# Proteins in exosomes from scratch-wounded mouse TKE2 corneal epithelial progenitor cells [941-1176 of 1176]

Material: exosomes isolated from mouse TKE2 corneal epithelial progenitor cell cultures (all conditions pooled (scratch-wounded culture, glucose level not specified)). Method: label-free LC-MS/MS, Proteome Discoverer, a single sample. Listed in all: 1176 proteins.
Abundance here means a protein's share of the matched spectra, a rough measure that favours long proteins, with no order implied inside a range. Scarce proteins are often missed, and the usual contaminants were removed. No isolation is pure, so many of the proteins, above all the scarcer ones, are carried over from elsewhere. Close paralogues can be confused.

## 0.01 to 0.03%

| gene name | name | known location |
| --- | --- | --- |
| Abcf1 | ATP-binding cassette sub-family F member 1 | cytoplasm and nucleus |
| Abi1 | Abl interactor 1 | cytoplasm and nucleus |
| Abraxas2 | BRISC complex subunit Abraxas 2 | cytoplasm and nucleus |
| Acadm | Medium-chain specific acyl-CoA dehydrogenase, mitochondrial | mitochondrion |
| Adam17 | Disintegrin and metalloproteinase domain-containing protein 17 | cell membrane and secreted |
| Add1 | Alpha-adducin | cytoplasm and cytoskeleton |
| Adgre5 | Adhesion G protein-coupled receptor E5 | cell membrane and secreted |
| Adrm1 | Proteasomal ubiquitin receptor ADRM1 | cytoplasm and nucleus |
| Adsl | Adenylosuccinate lyase |  |
| Ahsa1 | Activator of 90 kDa heat shock protein ATPase homolog 1 | cytoplasm and cytosol |
| Akap9 | A-kinase anchor protein 9 | Golgi and cytoplasm |
| Aldh16a1 | Aldehyde dehydrogenase family 16 member A1 |  |
| Ap1m2 | AP-1 complex subunit mu-2 | Golgi and cytoplasmic vesicle |
| Apaf1 | Apoptotic protease-activating factor 1 | cytoplasm |
| Arf6 | ADP-ribosylation factor 6 | cytoplasm and cytosol |
| Arpc1a | Actin-related protein 2/3 complex subunit 1A | cytoplasm and cytoskeleton |
| Atl3 | Atlastin-3 | endoplasmic reticulum |
| Atp2b2 | Plasma membrane calcium-transporting ATPase 2 | cell membrane and apical cell membrane |
| Baiap2l1 | BAR/IMD domain-containing adapter protein 2-like 1 | cytoplasm and cytoskeleton |
| Bbs7 | BBSome complex member BBS7 | cell projection and cilium membrane |
| Bcap31 | B-cell receptor-associated protein 31 | endoplasmic reticulum |
| Bgn | Biglycan | secreted and extracellular space |
| Bod1l | Biorientation of chromosomes in cell division protein 1-like 1 | chromosome |
| Cadm1 | Cell adhesion molecule 1 | cell membrane and synaptic cell membrane |
| Cars1 | Cysteine--tRNA ligase, cytoplasmic | cytoplasm |
| Cask | Peripheral plasma membrane protein CASK | nucleus and cytoplasm |
| Ccbe1 | Collagen and calcium-binding EGF domain-containing protein 1 | secreted |
| Ccdc22 | Coiled-coil domain-containing protein 22 | endosome and cytoplasm |
| Ccny | Cyclin-Y | cell membrane |
| Cd109 | CD109 antigen | cell membrane |
| Cdc37 | Hsp90 co-chaperone Cdc37 | cytoplasm |
| Cdc42bpa | Serine/threonine-protein kinase MRCK alpha | cytoplasm and cell projection |
| Cisd2 | CDGSH iron-sulfur domain-containing protein 2 | endoplasmic reticulum and mitochondrion |
| Cnn1 | Calponin-1 |  |
| Cnot1 | CCR4-NOT transcription complex subunit 1 | cytoplasm and p-body |
| Cog5 | Conserved oligomeric Golgi complex subunit 5 | cytoplasm and cytosol |
| Copg2 | Coatomer subunit gamma-2 | cytoplasm and cytosol |
| Cops5 | COP9 signalosome complex subunit 5 | cytoplasm and cytosol |
| Cops7a | COP9 signalosome complex subunit 7a | cytoplasm and nucleus |
| Cops8 | COP9 signalosome complex subunit 8 | cytoplasm and nucleus |
| Cpne8 | Copine-8 |  |
| Csnk2a1 | Casein kinase II subunit alpha | nucleus |
| Csnk2b | Casein kinase II subunit beta | nucleus |
| Ctbp1 | C-terminal-binding protein 1 | cytoplasm and nucleus |
| Ctsb | Cathepsin B | lysosome and melanosome |
| Cul5 | Cullin-5 | nucleus |
| Daam1 | Disheveled-associated activator of morphogenesis 1 | cytoplasm and cytoskeleton |
| Dcun1d3 | DCN1-like protein 3 | cell membrane and cytoplasm |
| Dcxr | L-xylulose reductase | membrane and apical cell membrane |
| Denr | Density-regulated protein | cytoplasm |
| Dnajb11 | DnaJ homolog subfamily B member 11 | endoplasmic reticulum |
| Dpm1 | Dolichol-phosphate mannosyltransferase subunit 1 | endoplasmic reticulum |
| Dpysl5 | Dihydropyrimidinase-related protein 5 | cytoplasm |
| Drg1 | Developmentally-regulated GTP-binding protein 1 | nucleus and cytoplasm |
| Dsc2 | Desmocollin-2 | cell membrane and cell junction |
| Dst | Dystonin | cytoplasm and cytoskeleton |
| Efl1 | Elongation factor-like GTPase 1 |  |
| Eftud2 | 116 kDa U5 small nuclear ribonucleoprotein component | nucleus |
| Eif1/Eif1b | Eukaryotic translation initiation factor 1 | cytoplasm |
| Eif4g2 | Eukaryotic translation initiation factor 4 gamma 2 |  |
| Elapor1 | Endosome/lysosome-associated apoptosis and autophagy regulator 1 | cell membrane and late endosome membrane |
| Emilin1 | EMILIN-1 | secreted and extracellular space |
| Ephx1 | Epoxide hydrolase 1 | microsome membrane and endoplasmic reticulum |
| Erh | Enhancer of rudimentary homolog | nucleus |
| Eva1a | Protein eva-1 homolog A | endoplasmic reticulum and lysosome |
| Exoc6b | Exocyst complex component 6B |  |
| Farp2 | FERM, ARHGEF and pleckstrin domain-containing protein 2 |  |
| Fas | Tumor necrosis factor receptor superfamily member 6 | cell membrane and membrane raft |
| Fdps | Farnesyl pyrophosphate synthase | cytoplasm |
| Fkbp11 | Peptidyl-prolyl cis-trans isomerase FKBP11 | membrane |
| Flii | Protein flightless-1 homolog | nucleus and cytoplasm |
| Gcat | 2-amino-3-ketobutyrate coenzyme A ligase, mitochondrial | mitochondrion and nucleus |
| Git2 | ARF GTPase-activating protein GIT2 |  |
| Glod4 | Glyoxalase domain-containing protein 4 | mitochondrion |
| Gls | Glutaminase kidney isoform, mitochondrial | mitochondrion and cytoplasm |
| Gmpr2 | GMP reductase 2 |  |
| Gna11 | Guanine nucleotide-binding protein subunit alpha-11 | cell membrane and cytoplasm |
| Gne | Bifunctional UDP-N-acetylglucosamine 2-epimerase/N-acetylmannosamine kinase | cytoplasm and cytosol |
| Gnl1 | Guanine nucleotide-binding protein-like 1 |  |
| Golt1b | Vesicle transport protein GOT1B | Golgi |
| Got1 | Aspartate aminotransferase, cytoplasmic | cytoplasm |
| Gps1 | COP9 signalosome complex subunit 1 | cytoplasm and nucleus |
| Grcc10 | Protein C10 | cytoplasm |
| Hadhb | Trifunctional enzyme subunit beta, mitochondrial | mitochondrion and endoplasmic reticulum |
| Hat1 | Histone acetyltransferase type B catalytic subunit | nucleus and mitochondrion |
| Hdac1 | Histone deacetylase 1 | nucleus |
| Hgs | Hepatocyte growth factor-regulated tyrosine kinase substrate | cytoplasm and early endosome membrane |
| Hint1 | Adenosine 5'-monophosphoramidase HINT1 | cytoplasm and nucleus |
| Hnrnpc | Heterogeneous nuclear ribonucleoproteins C1/C2 | nucleus |
| Hnrnpul1 | Heterogeneous nuclear ribonucleoprotein U-like protein 1 | nucleus |
| Hook3 | Protein Hook homolog 3 | cytoplasm and cytoskeleton |
| Hpcal4 | Hippocalcin-like protein 4 |  |
| Hsd17b10 | 3-hydroxyacyl-CoA dehydrogenase type-2 | mitochondrion |
| Hspa12a | Heat shock 70 kDa protein 12A | cytoplasm and nucleus |
| Ide | Insulin-degrading enzyme | cytoplasm and cytosol |
| Idh3g | Isocitrate dehydrogenase [NAD] subunit gamma 1, mitochondrial | mitochondrion |
| Ifitm2 | Interferon-induced transmembrane protein 2 | cell membrane and lysosome |
| Igfbp3 | Insulin-like growth factor-binding protein 3 | secreted |
| Ipo9 | Importin-9 | cytoplasm and nucleus |
| Isyna1 | Inositol-3-phosphate synthase 1 | cytoplasm |
| Itgb5 | Integrin beta-5 | cell membrane |
| Kctd12 | BTB/POZ domain-containing protein KCTD12 | presynaptic cell membrane and postsynaptic cell membrane |
| Khdrbs1 | KH domain-containing, RNA-binding, signal transduction-associated protein 1 | nucleus and cytoplasm |
| Kif13a | Kinesin-like protein KIF13A | Golgi and cytoplasm |
| Kif2a | Kinesin-like protein KIF2A | cytoplasm and cytoskeleton |
| Lamtor1 | Ragulator complex protein LAMTOR1 | lysosome and late endosome membrane |
| Lyn | Tyrosine-protein kinase Lyn | cell membrane and nucleus |
| Lypd3 | Ly6/PLAUR domain-containing protein 3 | cell membrane |
| M6pr | Cation-dependent mannose-6-phosphate receptor | lysosome |
| Map2k4 | Dual specificity mitogen-activated protein kinase kinase 4 | cytoplasm and nucleus |
| Mapk3 | Mitogen-activated protein kinase 3 | cytoplasm and nucleus |
| Mapre1 | Microtubule-associated protein RP/EB family member 1 | cytoplasm and cytoskeleton |
| Mink1 | Misshapen-like kinase 1 | cytoplasm and postsynaptic density |
| Mlec | Malectin | endoplasmic reticulum |
| Mmp14 | Matrix metalloproteinase-14 | cell membrane and melanosome |
| Mpp1 | 55 kDa erythrocyte membrane protein | cell membrane and cell projection |
| Mta2 | Metastasis-associated protein MTA2 | nucleus |
| Mybbp1a | Myb-binding protein 1A | nucleus and nucleolus |
| Myo1d | Unconventional myosin-Id | cytoplasm and perikaryon |
| Myo5a | Unconventional myosin-Va |  |
| Myo9b | Unconventional myosin-IXb | cytoplasm and cell cortex |
| Naca | Nascent polypeptide-associated complex subunit alpha, muscle-specific form | cytoplasm and nucleus |
| Nadk2 | NAD kinase 2, mitochondrial | mitochondrion |
| Nae1 | NEDD8-activating enzyme E1 regulatory subunit | cell membrane |
| Nbea | Neurobeachin | membrane and endomembrane system |
| Ncbp1 | Nuclear cap-binding protein subunit 1 | nucleus and cytoplasm |
| Ndrg1 | Protein NDRG1 | cytoplasm and cytosol |
| Nectin2 | Nectin-2 | cell membrane |
| Nek9 | Serine/threonine-protein kinase Nek9 | cytoplasm and nucleus |
| Neo1 | Neogenin | cell membrane |
| Nrbp1 | Nuclear receptor-binding protein | cytoplasm and cell cortex |
| Nsun2 | RNA cytosine C(5)-methyltransferase NSUN2 | nucleus and nucleolus |
| Nt5e | 5'-nucleotidase | cell membrane |
| Nudcd2 | NudC domain-containing protein 2 | chromosome and centromere |
| Oga | Protein O-GlcNAcase | cytoplasm and nucleus |
| Pacsin2 | Protein kinase C and casein kinase substrate in neurons protein 2 | cytoplasm and cytoskeleton |
| Paip1 | Polyadenylate-binding protein-interacting protein 1 | cytoplasm |
| Pals2 | Protein PALS2 | membrane |
| Pard3 | Partitioning defective 3 homolog | cytoplasm and endomembrane system |
| Pcdhga4 | Protocadherin gamma-A4 | cell membrane |
| Pcna | Proliferating cell nuclear antigen | nucleus |
| Pdcd4 | Programmed cell death protein 4 | nucleus and cytoplasm |
| Peak1 | Inactive tyrosine-protein kinase PEAK1 | cytoplasm and cytoskeleton |
| Pfn2 | Profilin-2 | cytoplasm and cytoskeleton |
| Pgls | 6-phosphogluconolactonase | cytoplasm |
| Phb1 | Prohibitin 1 | mitochondrion and nucleus |
| Pi4k2a | Phosphatidylinositol 4-kinase type 2-alpha | Golgi and membrane raft |
| Pitpnb | Phosphatidylinositol transfer protein beta isoform | Golgi and endoplasmic reticulum |
| Plcg2 | 1-phosphatidylinositol 4,5-bisphosphate phosphodiesterase gamma-2 | membrane raft |
| Ppic | Peptidyl-prolyl cis-trans isomerase C | cytoplasm |
| Ppid | Peptidyl-prolyl cis-trans isomerase D | cytoplasm and nucleus |
| Ppp2r5a | Serine/threonine-protein phosphatase 2A 56 kDa regulatory subunit alpha isoform | cytoplasm and nucleus |
| Ppp5c | Serine/threonine-protein phosphatase 5 | nucleus and cytoplasm |
| Praf2 | PRA1 family protein 2 | endosome membrane |
| Prkacb | cAMP-dependent protein kinase catalytic subunit beta | cytoplasm and cell membrane |
| Prkca/Prkcb | Protein kinase C alpha type | cytoplasm and cell membrane |
| Prkg2 | cGMP-dependent protein kinase 2 | apical cell membrane and cell membrane |
| Prnp | Major prion protein | cell membrane and Golgi |
| Psmb1 | Proteasome subunit beta type-1 | cytoplasm and nucleus |
| Psmb5 | Proteasome subunit beta type-5 | cytoplasm and nucleus |
| Psmb7 | Proteasome subunit beta type-7 | cytoplasm and nucleus |
| Psmd14 | 26S proteasome non-ATPase regulatory subunit 14 |  |
| Psmd6 | 26S proteasome non-ATPase regulatory subunit 6 |  |
| Psph | Phosphoserine phosphatase | cytoplasm and cytosol |
| Ptprk | Receptor-type tyrosine-protein phosphatase kappa | membrane |
| Purb | Transcriptional regulator protein Pur-beta | nucleus |
| Qars1 | Glutamine--tRNA ligase | cytoplasm and cytosol |
| Rab33b | Ras-related protein Rab-33B | Golgi and preautophagosomal structure membrane |
| Rab3b | Ras-related protein Rab-3B | cell membrane and Golgi |
| Rab5b | Ras-related protein Rab-5B | cell membrane and early endosome membrane |
| Rab8a | Ras-related protein Rab-8A | cell membrane and Golgi |
| Rap2b | Ras-related protein Rap-2b | recycling endosome membrane |
| Rbm39 | RNA-binding protein 39 | nucleus |
| Rer1 | Protein RER1 | Golgi |
| Rhob | Rho-related GTP-binding protein RhoB | late endosome membrane and cell membrane |
| Rin1 | Ras and Rab interactor 1 | cytoplasm and membrane |
| Ripor1 | Rho family-interacting cell polarization regulator 1 | cytoplasm and Golgi |
| Rpl24 | Large ribosomal subunit protein eL24 | cytoplasm |
| Rplp1 | Large ribosomal subunit protein P1 |  |
| Rps12 | Small ribosomal subunit protein eS12 | nucleus and nucleolus |
| Rps19 | Small ribosomal subunit protein eS19 | cytoplasm and nucleus |
| Rps20 | Small ribosomal subunit protein uS10 | cytoplasm |
| Rps7 | Small ribosomal subunit protein eS7 | cytoplasm and cytoskeleton |
| Rraga | Ras-related GTP-binding protein A | cytoplasm and nucleus |
| RTRAF | RNA transcription, translation and transport factor protein | nucleus and cytoplasm |
| Selenof | Selenoprotein F | endoplasmic reticulum |
| Serinc2 | Serine incorporator 2 | cell membrane |
| Serinc5 | Serine incorporator 5 | cell membrane |
| Sez6l2 | Seizure 6-like protein 2 | cell membrane and endoplasmic reticulum |
| Sf3a3 | Splicing factor 3A subunit 3 | nucleus |
| Sh3bp4 | SH3 domain-binding protein 4 | membrane and clathrin-coated pit |
| Shmt2 | Serine hydroxymethyltransferase, mitochondrial | mitochondrion and cytoplasm |
| Skint8 | Selection and upkeep of intraepithelial T-cells protein 8 | membrane |
| Slc12a7 | Solute carrier family 12 member 7 | cell membrane |
| Smarca5 | SWI/SNF-related matrix-associated actin-dependent regulator of chromatin subfamily A member 5 | nucleus and chromosome |
| Snf8 | Vacuolar-sorting protein SNF8 | cytoplasm and endosome membrane |
| Snrnp40 | U5 small nuclear ribonucleoprotein 40 kDa protein | nucleus |
| Snu13 | NHP2-like protein 1 | nucleus and nucleolus |
| Spag9 | C-Jun-amino-terminal kinase-interacting protein 4 | cytoplasm and perinuclear region |
| Spr | Sepiapterin reductase | cytoplasm |
| Srsf1 | Serine/arginine-rich splicing factor 1 | cytoplasm and nucleus |
| Srsf3 | Serine/arginine-rich splicing factor 3 | nucleus and cytoplasm |
| Stat3 | Signal transducer and activator of transcription 3 | cytoplasm and nucleus |
| Stk38l | Serine/threonine-protein kinase 38-like | cytoplasm and cytoskeleton |
| Stub1 | E3 ubiquitin-protein ligase CHIP | cytoplasm and nucleus |
| Stx6 | Syntaxin-6 | Golgi and recycling endosome membrane |
| Sulf2 | Extracellular sulfatase Sulf-2 | endoplasmic reticulum and Golgi |
| Syngr1 | Synaptogyrin-1 | cytoplasmic vesicle and secretory vesicle |
| Tbcd | Tubulin-specific chaperone D | cell junction and tight junction |
| Thbs1 | Thrombospondin-1 | secreted and cell surface |
| Tmed4 | Transmembrane emp24 domain-containing protein 4 | endoplasmic reticulum |
| Tom1 | Target of Myb1 membrane trafficking protein | cytoplasm and endosome membrane |
| Tpd52 | Tumor protein D52 |  |
| Trip12 | E3 ubiquitin-protein ligase TRIP12 | nucleus and nucleoplasm |
| Tspan6 | Tetraspanin-6 | membrane |
| Tst | Thiosulfate sulfurtransferase | mitochondrion |
| Ttn | Titin | cytoplasm and nucleus |
| Ttyh3 | Protein tweety homolog 3 | cell membrane |
| Twf1 | Twinfilin-1 | cytoplasm and cytoskeleton |
| Txnl1 | Thioredoxin-like protein 1 | cytoplasm and nucleus |
| Txnrd1 | Thioredoxin reductase 1, cytoplasmic | cytoplasm |
| Uap1 | UDP-N-acetylhexosamine pyrophosphorylase | cytoplasm and cytosol |
| Ube2l3 | Ubiquitin-conjugating enzyme E2 L3 | nucleus and cytoplasm |
| Uchl5 | Ubiquitin carboxyl-terminal hydrolase isozyme L5 | cytoplasm and nucleus |
| Unc45a | Protein unc-45 homolog A | cytoplasm and perinuclear region |
| Usp14 | Ubiquitin carboxyl-terminal hydrolase 14 | cytoplasm and cell membrane |
| Usp19 | Ubiquitin carboxyl-terminal hydrolase 19 | endoplasmic reticulum |
| Usp4 | Ubiquitin carboxyl-terminal hydrolase 4 | cytoplasm and nucleus |
| Vps25 | Vacuolar protein-sorting-associated protein 25 | cytoplasm and endosome membrane |
| Vps29 | Vacuolar protein sorting-associated protein 29 | cytoplasm and membrane |
| Vps51 | Vacuolar protein sorting-associated protein 51 homolog | Golgi and recycling endosome |
| Vsnl1 | Visinin-like protein 1 |  |
| Wdr11 | WD repeat-containing protein 11 | cytoplasm and cytoskeleton |
| Wdr20 | WD repeat-containing protein 20 | cytoplasm and nucleus |
| Xpot | Exportin-T | nucleus and cytoplasm |
| Zfand2b | AN1-type zinc finger protein 2B | endoplasmic reticulum |